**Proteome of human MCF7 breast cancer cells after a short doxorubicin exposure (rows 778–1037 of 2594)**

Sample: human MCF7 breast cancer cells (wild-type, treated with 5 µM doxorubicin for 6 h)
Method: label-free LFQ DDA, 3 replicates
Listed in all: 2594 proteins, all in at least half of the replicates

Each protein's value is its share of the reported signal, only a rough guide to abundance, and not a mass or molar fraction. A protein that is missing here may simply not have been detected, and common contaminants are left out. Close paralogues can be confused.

ATP synthase peripheral stalk subunit d, mitochondrial (ATP5PD): 170 ppm; Vesicle-fusing ATPase (NSF): 170 ppm; Protein transport protein Sec16A (SEC16A): 170 ppm; Sorcin (SRI): 160 ppm; Probable aminopeptidase NPEPL1 (NPEPL1): 160 ppm; Acyl-CoA-binding protein (DBI): 160 ppm; Isocitrate dehydrogenase [NAD] subunit alpha, mitochondrial (IDH3A): 160 ppm; Catenin delta-1 (CTNND1): 160 ppm; Nuclear migration protein nudC (NUDC): 160 ppm; Aminoacyl tRNA synthase complex-interacting multifunctional protein 1 (AIMP1): 160 ppm; Protein SEC13 homolog (SEC13): 160 ppm; Lamin-B2 (LMNB2): 160 ppm; RNA-binding protein EWS (EWSR1): 160 ppm; Ubiquitin-associated protein 2-like (UBAP2L): 160 ppm; Lysosomal alpha-glucosidase (GAA): 160 ppm; Large ribosomal subunit protein bL12m (MRPL12): 160 ppm; Alcohol dehydrogenase class-3 (ADH5): 160 ppm; Translational activator of cytochrome c oxidase 1 (TACO1): 160 ppm; Myosin-10 (MYH10): 160 ppm; Mitochondrial carrier homolog 2 (MTCH2): 160 ppm; Coronin-1C (CORO1C): 160 ppm; Vesicular integral-membrane protein VIP36 (LMAN2): 160 ppm; Drebrin-like protein (DBNL): 160 ppm; Protein transport protein Sec24C (SEC24C): 160 ppm; Glyoxalase domain-containing protein 4 (GLOD4): 160 ppm; UBX domain-containing protein 1 (UBXN1): 160 ppm.
LLGL scribble cell polarity complex component 2 (LLGL2): 160 ppm; Ubiquitin-conjugating enzyme E2 K (UBE2K): 160 ppm; ATP-dependent RNA helicase DDX19A (DDX19A): 160 ppm; Partner of Y14 and mago (PYM1): 160 ppm; Splicing factor 1 (SF1): 160 ppm; Histone-binding protein RBBP4 (RBBP4): 160 ppm; Structural maintenance of chromosomes protein 4 (SMC4): 160 ppm; S-phase kinase-associated protein 1 (SKP1): 160 ppm; Splicing factor U2AF 35 kDa subunit (U2AF1/U2AF1L4): 160 ppm; Protein dpy-30 homolog (DPY30): 150 ppm; sn-1-specific diacylglycerol lipase ABHD11 (ABHD11): 150 ppm; Ubiquilin-4 (UBQLN4): 150 ppm; Guanine nucleotide-binding protein G(i) subunit alpha-3 (GNAI3): 150 ppm; Alpha-centractin (ACTR1A): 150 ppm; Carnitine O-palmitoyltransferase 1, liver isoform (CPT1A): 150 ppm; SAP domain-containing ribonucleoprotein (SARNP): 150 ppm; Endoplasmic reticulum metallopeptidase 1 (ERMP1): 150 ppm; Deoxyuridine 5'-triphosphate nucleotidohydrolase, mitochondrial (DUT): 150 ppm; Serine hydroxymethyltransferase, cytosolic (SHMT1): 150 ppm; AP-2 complex subunit mu (AP2M1): 150 ppm; Pyruvate carboxylase, mitochondrial (PC): 150 ppm; Signal recognition particle 9 kDa protein (SRP9): 150 ppm; Eukaryotic translation initiation factor 5B (EIF5B): 150 ppm; Eukaryotic translation initiation factor 4 gamma 2 (EIF4G2): 150 ppm; Prenylcysteine oxidase 1 (PCYOX1): 150 ppm; Metastasis-associated protein MTA2 (MTA2): 150 ppm.
RNA-binding protein 25 (RBM25): 150 ppm; Cytoskeleton-associated protein 4 (CKAP4): 150 ppm; Uridine 5'-monophosphate synthase (UMPS): 150 ppm; Adenylate kinase isoenzyme 1 (AK1): 150 ppm; Ataxin-2-like protein (ATXN2L): 150 ppm; Eukaryotic translation initiation factor 3 subunit F (EIF3F): 150 ppm; Pyruvate dehydrogenase E1 component subunit beta, mitochondrial (PDHB): 150 ppm; Ribose-phosphate pyrophosphokinase 2 (PRPS2): 150 ppm; Ribonucleoside-diphosphate reductase subunit M2 (RRM2): 150 ppm; Echinoderm microtubule-associated protein-like 4 (EML4): 150 ppm; Ubiquilin-1 (UBQLN1): 150 ppm; Elongin-B (ELOB): 150 ppm; Beta-hexosaminidase subunit beta (HEXB): 150 ppm; Prefoldin subunit 2 (PFDN2): 150 ppm; U2 small nuclear ribonucleoprotein A' (SNRPA1): 150 ppm; RNA-binding protein 4 (RBM4/RBM4B): 150 ppm; Spermine synthase (SMS): 140 ppm; DnaJ homolog subfamily A member 1 (DNAJA1): 140 ppm; Malignant T-cell-amplified sequence 1 (MCTS1): 140 ppm; Heterogeneous nuclear ribonucleoprotein H2 (HNRNPH2): 140 ppm; DAZ-associated protein 1 (DAZAP1): 140 ppm; Cadherin-1 (CDH1): 140 ppm; NADPH--cytochrome P450 reductase (POR): 140 ppm; Tubulin beta-6 chain (TUBB6): 140 ppm; Bcl-2-associated transcription factor 1 (BCLAF1): 140 ppm; GrpE protein homolog 1, mitochondrial (GRPEL1): 140 ppm.
Translation initiation factor eIF2B subunit alpha (EIF2B1): 140 ppm; E3 ubiquitin-protein ligase TRIM33 (TRIM33): 140 ppm; 60S ribosomal export protein NMD3 (NMD3): 140 ppm; Dolichyl-diphosphooligosaccharide--protein glycosyltransferase 48 kDa subunit (DDOST): 140 ppm; Eukaryotic translation initiation factor 1A, X-chromosomal (EIF1AX/EIF1AY): 140 ppm; Triokinase/FMN cyclase (TKFC): 140 ppm; Programmed cell death protein 6 (PDCD6): 140 ppm; Creatine kinase U-type, mitochondrial (CKMT1A): 140 ppm; Twinfilin-1 (TWF1): 140 ppm; Cytochrome c oxidase subunit 6C (COX6C): 140 ppm; 26S proteasome non-ATPase regulatory subunit 8 (PSMD8): 140 ppm; UMP-CMP kinase (CMPK1): 140 ppm; Serrate RNA effector molecule homolog (SRRT): 140 ppm; Thioredoxin-like protein 1 (TXNL1): 140 ppm; Prefoldin subunit 3 (VBP1): 140 ppm; Proteasome adapter and scaffold protein ECM29 (ECPAS): 140 ppm; D-dopachrome decarboxylase (DDT/DDTL): 140 ppm; RNA-binding protein Raly (RALY): 140 ppm; Eukaryotic translation initiation factor 6 (EIF6): 140 ppm; ATP-dependent RNA helicase DDX42 (DDX42): 140 ppm; Thyroid hormone receptor-associated protein 3 (THRAP3): 140 ppm; Adenylate kinase 2, mitochondrial (AK2): 130 ppm; Dynamin-1-like protein (DNM1L): 130 ppm; Replication protein A 70 kDa DNA-binding subunit (RPA1): 130 ppm; Exportin-7 (XPO7): 130 ppm; Signal recognition particle 14 kDa protein (SRP14): 130 ppm.
Insulin-degrading enzyme (IDE): 130 ppm; LIM and SH3 domain protein 1 (LASP1): 130 ppm; Synapse-associated protein 1 (SYAP1): 130 ppm; Protein mago nashi homolog 2 (MAGOHB): 130 ppm; Protein NipSnap homolog 1 (NIPSNAP1): 130 ppm; Tropomodulin-3 (TMOD3): 130 ppm; NHP2-like protein 1 (SNU13): 130 ppm; Calumenin (CALU): 130 ppm; Glutathione reductase, mitochondrial (GSR): 130 ppm; Cathepsin B (CTSB): 130 ppm; Asparagine synthetase [glutamine-hydrolyzing] (ASNS): 130 ppm; Tyrosine-protein kinase CSK (CSK): 130 ppm; Methanethiol oxidase (SELENBP1): 130 ppm; Sulfotransferase 2B1 (SULT2B1): 130 ppm; 26S proteasome non-ATPase regulatory subunit 9 (PSMD9): 130 ppm; Protein canopy homolog 2 (CNPY2): 130 ppm; Apoptotic chromatin condensation inducer in the nucleus (ACIN1): 130 ppm; Reticulon-4 (RTN4): 130 ppm; Serine/threonine-protein phosphatase PGAM5, mitochondrial (PGAM5): 130 ppm; Cytoplasmic dynein 1 intermediate chain 2 (DYNC1I2): 130 ppm; DNA mismatch repair protein Msh2 (MSH2): 130 ppm; Bifunctional 3'-phosphoadenosine 5'-phosphosulfate synthase 1 (PAPSS1): 130 ppm; AH receptor-interacting protein (AIP): 130 ppm; Aspartate--tRNA ligase, mitochondrial (DARS2): 130 ppm; Non-histone chromosomal protein HMG-17 (HMGN2): 130 ppm; Luc7-like protein 3 (LUC7L3): 130 ppm.
Peptidyl-prolyl cis-trans isomerase-like 1 (PPIL1): 130 ppm; Small nuclear ribonucleoprotein F (SNRPF): 130 ppm; Actin-like protein 6A (ACTL6A): 130 ppm; Nesprin-1 (SYNE1): 130 ppm; Splicing factor 3B subunit 4 (SF3B4): 130 ppm; Polyadenylate-binding protein 2 (PABPN1): 130 ppm; Structural maintenance of chromosomes protein 2 (SMC2): 130 ppm; Phosphopentomutase (PGM2): 130 ppm; Mitochondrial fission 1 protein (FIS1): 130 ppm; Sequestosome-1 (SQSTM1): 130 ppm; BOS complex subunit NOMO3 (NOMO3/NOMO2): 130 ppm; SWI/SNF complex subunit SMARCC2 (SMARCC2): 130 ppm; Dynamin-like GTPase OPA1, mitochondrial (OPA1): 130 ppm; 7-dehydrocholesterol reductase (DHCR7): 130 ppm; Catenin beta-1 (CTNNB1): 130 ppm; 2-oxoglutarate dehydrogenase complex component E1 (OGDH): 130 ppm; F-actin-capping protein subunit alpha-2 (CAPZA2): 130 ppm; 3-hydroxyisobutyrate dehydrogenase, mitochondrial (HIBADH): 130 ppm; Enhancer of mRNA-decapping protein 4 (EDC4): 130 ppm; Secernin-1 (SCRN1): 130 ppm; Serpin B6 (SERPINB6): 130 ppm; Signal recognition particle subunit SRP54 (SRP54): 130 ppm; Pre-mRNA-splicing factor SPF27 (BCAS2): 130 ppm; Signal recognition particle subunit SRP68 (SRP68): 120 ppm; Vacuolar protein sorting-associated protein VTA1 homolog (VTA1): 120 ppm; Dynein light chain 1, cytoplasmic (DYNLL1): 120 ppm.
ATP synthase F(1) complex subunit delta, mitochondrial (ATP5F1D): 120 ppm; PDZ and LIM domain protein 1 (PDLIM1): 120 ppm; Ubiquitin-like FUBI-ribosomal protein eS30 fusion protein (FAU): 120 ppm; Endothelial differentiation-related factor 1 (EDF1): 120 ppm; Condensin complex subunit 1 (NCAPD2): 120 ppm; Cytoplasmic FMR1-interacting protein 1 (CYFIP1): 120 ppm; 2-oxoadipate dehydrogenase complex component E1 (DHTKD1): 120 ppm; Glyoxylate reductase/hydroxypyruvate reductase (GRHPR): 120 ppm; Sister chromatid cohesion protein PDS5 homolog B (PDS5B): 120 ppm; Dihydrolipoyllysine-residue succinyltransferase component of 2-oxoglutarate dehydrogenase complex, mitochondrial (DLST): 120 ppm; Spermidine synthase (SRM): 120 ppm; CTP synthase 1 (CTPS1): 120 ppm; Y-box-binding protein 3 (YBX3): 120 ppm; Lysine-specific histone demethylase 1A (KDM1A): 120 ppm; Protein TFG (TFG): 120 ppm; SUMO-conjugating enzyme UBC9 (UBE2I): 120 ppm; RNA-binding protein 39 (RBM39): 120 ppm; GTPase NRas (NRAS): 120 ppm; Casein kinase I isoform alpha (CSNK1A1): 120 ppm; Clathrin light chain A (CLTA): 120 ppm; Proliferation marker protein Ki-67 (MKI67): 120 ppm; Emerin (EMD): 120 ppm; Protein S100-A10 (S100A10): 120 ppm; Basigin (BSG): 120 ppm; Cleavage and polyadenylation specificity factor subunit 6 (CPSF6): 120 ppm; Probable bifunctional dTTP/UTP pyrophosphatase/methyltransferase protein (ASMTL): 120 ppm.
pre-rRNA 2'-O-ribose RNA methyltransferase FTSJ3 (FTSJ3): 120 ppm; Phenylalanine--tRNA ligase alpha subunit (FARSA): 120 ppm; RNA transcription, translation and transport factor protein (RTRAF): 120 ppm; Ribosome quality control complex subunit TCF25 (TCF25): 120 ppm; Ras-related protein Rap-1b (RAP1B/RAP1BL): 120 ppm; Sorting nexin-3 (SNX3): 120 ppm; Gem-associated protein 5 (GEMIN5): 120 ppm; Heterochromatin protein 1-binding protein 3 (HP1BP3): 120 ppm; Acetyl-CoA acetyltransferase, mitochondrial (ACAT1): 120 ppm; Peptidyl-prolyl cis-trans isomerase FKBP1A (FKBP1A): 120 ppm; Prefoldin subunit 1 (PFDN1): 120 ppm; Elongation factor G, mitochondrial (GFM1): 120 ppm; U4/U6.U5 tri-snRNP-associated protein 1 (SART1): 120 ppm; Protein phosphatase 1 regulatory subunit 7 (PPP1R7): 110 ppm; FAS-associated factor 2 (FAF2): 110 ppm; ADP-ribosylation factor 4 (ARF4): 110 ppm; Sterol carrier protein 2 (SCP2): 110 ppm; U4/U6 small nuclear ribonucleoprotein Prp4 (PRPF4): 110 ppm; La-related protein 1 (LARP1): 110 ppm; Serine/threonine-protein phosphatase 2A 55 kDa regulatory subunit B alpha isoform (PPP2R2A): 110 ppm; Cytoskeleton-associated protein 5 (CKAP5): 110 ppm; Sedoheptulokinase (SHPK): 110 ppm; Ran GTPase-activating protein 1 (RANGAP1): 110 ppm; Selenide, water dikinase 1 (SEPHS1): 110 ppm; Cytochrome c oxidase subunit 6B1 (COX6B1): 110 ppm; Glycerol-3-phosphate phosphatase (PGP): 110 ppm.
Thioredoxin-related transmembrane protein 1 (TMX1): 110 ppm; Single-stranded DNA-binding protein, mitochondrial (SSBP1): 110 ppm; Thymidine kinase, cytosolic (TK1): 110 ppm; Mitochondrial-processing peptidase subunit beta (PMPCB): 110 ppm; Atlastin-3 (ATL3): 110 ppm; Tubulin beta-3 chain (TUBB3): 110 ppm; Cellular retinoic acid-binding protein 1 (CRABP1): 110 ppm; Ribosome maturation protein SBDS (SBDS): 110 ppm; DNA (cytosine-5)-methyltransferase 1 (DNMT1): 110 ppm; RNA-binding protein 8A (RBM8A): 110 ppm; Prefoldin subunit 5 (PFDN5): 110 ppm; Aminoacyl tRNA synthase complex-interacting multifunctional protein 2 (AIMP2): 110 ppm; Transcription elongation regulator 1 (TCERG1): 110 ppm; Acyl carrier protein, mitochondrial (NDUFAB1): 110 ppm; Leucine-rich repeat-containing protein 47 (LRRC47): 110 ppm; Eukaryotic translation initiation factor 3 subunit G (EIF3G): 110 ppm; Tyrosine-protein phosphatase non-receptor type 1 (PTPN1): 110 ppm; Cleavage stimulation factor subunit 2 (CSTF2): 110 ppm; NEDD8-conjugating enzyme Ubc12 (UBE2M): 110 ppm; Nucleolar transcription factor 1 (UBTF): 110 ppm; Tubulin-specific chaperone D (TBCD): 110 ppm; Spliceosome associated factor 3, U4/U6 recycling protein (SART3): 110 ppm; Tyrosine-protein phosphatase non-receptor type 11 (PTPN11): 110 ppm; S-adenosylhomocysteine hydrolase-like protein 1 (AHCYL1): 110 ppm; V-type proton ATPase subunit B, brain isoform (ATP6V1B2): 110 ppm; Cold-inducible RNA-binding protein (CIRBP): 110 ppm.
Serine/threonine-protein phosphatase PP1-beta catalytic subunit (PPP1CB): 110 ppm; Sorting nexin-1 (SNX1): 110 ppm; Glucosamine 6-phosphate N-acetyltransferase (GNPNAT1): 110 ppm; Annexin A3 (ANXA3): 110 ppm; Vacuolar protein sorting-associated protein 29 (VPS29): 110 ppm; Catalase (CAT): 110 ppm; Cytosolic acyl coenzyme A thioester hydrolase (ACOT7): 110 ppm; Cytosolic purine 5'-nucleotidase (NT5C2): 100 ppm; Isopentenyl-diphosphate Delta-isomerase 1 (IDI1): 100 ppm; Putative hydrolase DDAH2 (DDAH2): 100 ppm; GTP-binding protein 4 (GTPBP4): 100 ppm; Importin subunit alpha-4 (KPNA3): 100 ppm; Tubulin alpha-1C chain (TUBA1C): 100 ppm; Importin subunit alpha-3 (KPNA4): 100 ppm; Pre-mRNA-processing factor 40 homolog A (PRPF40A): 100 ppm; Double-stranded RNA-binding protein Staufen homolog 1 (STAU1): 100 ppm; CUGBP Elav-like family member 1 (CELF1): 100 ppm; Dihydropyrimidinase-related protein 2 (DPYSL2): 100 ppm; Annexin A11 (ANXA11): 100 ppm; Ras-related protein Rab-18 (RAB18): 100 ppm; Guanine nucleotide-binding protein G(I)/G(S)/G(T) subunit beta-1 (GNB1): 100 ppm; Serine/threonine-protein phosphatase 6 catalytic subunit (PPP6C): 100 ppm; Phosphatidylinositol 5-phosphate 4-kinase type-2 gamma (PIP4K2C): 100 ppm; Nuclear pore complex protein Nup93 (NUP93): 100 ppm; U4/U6 small nuclear ribonucleoprotein Prp3 (PRPF3): 100 ppm; Importin subunit alpha-5 (KPNA1): 100 ppm.